== Polar anionic metabolites in particulate matter from an Antarctic seawater community incubated at ambient temperature and salinity ==

Surface seawater collected near Palmer Station on 12 November 2018 was incubated for about ten days at 0 °C and salinity 35, matching ambient conditions, on a 20:4 h light:dark cycle and with f/2 nutrients added to prevent nutrient limitation. This bottle served as the control for incubations simulating sea-ice formation and melt. Particles were collected on 0.2 µm filters and a targeted panel of polar metabolites was measured by HILIC LC-MS in negative ion mode.

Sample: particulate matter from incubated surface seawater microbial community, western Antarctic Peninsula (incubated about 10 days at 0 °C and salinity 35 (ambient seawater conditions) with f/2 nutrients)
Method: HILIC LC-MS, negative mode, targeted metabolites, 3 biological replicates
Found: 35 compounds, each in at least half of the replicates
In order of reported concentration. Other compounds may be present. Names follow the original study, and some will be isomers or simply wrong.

Isethionic acid
2,3-Dihydroxypropane-1-sulfonate
Taurine
Glucose 6-phosphate
Threonic acid
Fructose 6-phosphate
AMP
Glucose 1-phosphate
Citric acid
Glycerol 3-phosphate
GMP
UDP-glucose
Pyroglutamic acid
Inosine
Uridine
UDP-glucosamine
Gluconic acid
Dihydroxyacetone phosphate
Ribose 5-phosphate
2-Oxoglutaric acid
FAD
Phosphoglyceric acid
N-Acetylglutamic acid
Phosphoenolpyruvic acid
Cysteic acid
cAMP
cGMP
Propionylglycine
Aconitic acid
Orotic acid
Ethyl dihydroxybenzoate
N-Acetyltaurine
Cysteinesulfinic acid
3-Aminopropanesulfonic acid
Resorcylic acid

Sulfonates (isethionic acid, DHPS, taurine) head the list. The sugar phosphates glucose 6-phosphate, fructose 6-phosphate and glucose 1-phosphate are also prominent; these are intermediates of glycolysis and storage carbohydrate metabolism, expected in actively growing phytoplankton. Nutrient amendment and bottle confinement can shift metabolite pools relative to the open ocean.